Xenopus tropicalis skic8 (Superkiller complex protein 8)

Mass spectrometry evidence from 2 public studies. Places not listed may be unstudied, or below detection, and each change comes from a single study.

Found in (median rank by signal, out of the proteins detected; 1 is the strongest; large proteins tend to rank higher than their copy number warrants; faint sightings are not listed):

embryo; rank 880 of 1900 (1 study)
back skin; rank 1100 of 2100 (1 study)
toe tip; rank 1400 of 2300 (1 study)